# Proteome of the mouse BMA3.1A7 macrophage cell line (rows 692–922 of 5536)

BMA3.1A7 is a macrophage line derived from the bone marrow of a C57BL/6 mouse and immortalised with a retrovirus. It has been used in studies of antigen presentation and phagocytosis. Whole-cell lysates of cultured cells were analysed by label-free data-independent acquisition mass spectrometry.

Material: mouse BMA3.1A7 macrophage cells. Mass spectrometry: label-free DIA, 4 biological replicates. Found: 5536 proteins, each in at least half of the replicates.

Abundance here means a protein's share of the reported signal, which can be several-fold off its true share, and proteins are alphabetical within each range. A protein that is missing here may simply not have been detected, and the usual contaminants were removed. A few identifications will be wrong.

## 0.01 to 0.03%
- Acaa1a
- Acat2
- Acin1
- Acp1
- Acsl4
- Adh5
- Adi1
- Ahcyl2/Ahcyl1
- Aifm1
- Aimp1
- Aimp2
- Anxa4
- Arhgef1
- Arhgef2
- Arl8a/Arl8b
- Arrb2
- Asph
- Atp1a1
- Atp1a3
- Atp6v1g1
- B2m
- B4galnt1
- Bcap31
- Bclaf1
- Bid
- Bin1
- Brix1
- Bsg
- C1qbp
- C5ar1
- Calu
- Cand1
- Canx
- Capza2
- Cars1
- Casp3
- Cat
- Cbfb
- Cbx3
- Cdc5l
- Cdk1
- Celf1
- Cers2
- Cfdp1
- Chd4
- Cherp
- Chlsn
- Cnpy2
- Coro1c
- Cpne1
- Csde1
- Cstb
- Cstf2
- Cwc15
- Cyrib
- Dazap1
- Ddi2
- Ddx1
- Ddx19a
- Ddx27
- Dhcr7
- Dnaja1
- Dnmt1
- Dnttip2
- Ebna1bp2
- Ehd4
- Eif2a
- Eif3f
- Eif5b
- Elob
- Erh
- Ezr
- Farsa
- Fcer1g
- Fth1
- Ftsj3
- Galk1
- Get3
- Glrx5
- Gsn
- Hcfc1
- Hdgfl2
- Hmgb3
- Hmgcl
- Hnrnpdl
- Hp1bp3
- Hsd17b10
- Idh1
- Ilf3
- Inpp5d
- Ipo5
- Jpt2
- Kars1
- Lman1
- Lrpprc
- Lsm7
- Lsm8
- Lyz2
- Magoh
- Manf
- Map2k1
- Mars1
- Mcts1
- Me2
- Mrto4
- Msh6
- Mtarc2
- Myef2
- Nap1l4
- Nat10
- Naxe
- Ncf1
- Ncf2
- Ncoa5
- Ndufa4
- Nedd8
- Nfu1
- Nherf1
- Niban1
- Nmt1
- Nop58
- Nucb1
- Nudcd2
- Nudt21
- Nup85
- Ola1
- Ostf1
- Pafah1b2
- Pak2
- Pdhb
- Pes1
- Pfas
- Pfkp
- Pgm1
- Pgrmc1
- Phf5a
- Pin1
- Polr2e
- Por
- Ppid
- Ppp1cb
- Ppp1cc
- Ppp1r14b
- Ppp1r18
- Pqbp1
- Prdx5
- Prkaca/Prkacb
- Prmt5
- Prrc2c
- Psmb3
- Psmb7
- Psmc5
- Psmd1
- Psmd13
- Psmd2
- Psmd3
- Psmd6
- Psmf1
- Ptms
- Pycr3
- Rae1
- Rbbp7
- Rbm25
- Rdx
- Ripk3
- Rnpep
- Rpa2
- Rpl37a
- Rpn2
- Rprd1b
- Rrp12
- Rrp9
- RTRAF
- Sae1
- Safb
- Samhd1
- Sec11a
- Septin2
- Sf3a1
- Sf3a3
- Sf3b3
- Sf3b5
- Sh3gl1
- Slc1a5
- Slc25a1
- Slc25a13
- Slk
- Smarca5
- Snrnp200
- Snrpb2
- Snw1
- Snx12
- Snx5
- Spcs3
- Srp54
- Srpk1
- Srrm2
- Srsf10
- Srsf4
- Srsf9
- Ssbp1
- Ssr1
- Stap1
- Strap
- Stt3a
- Sub1
- Suclg1
- Tars1
- Tcerg1
- Tfrc
- Timm50
- Tmco1
- Tmed10
- Tomm70
- Tpp1
- Tsr1
- U2af2
- Uchl5
- Upf1
- Uqcrc1
- Utp18
- Vamp8
- Vdac3
- Vps26a
- Vps29
- Vps35
- Wipf1
- Xpo1
- Ywhaq
- Znf593
- Znrd2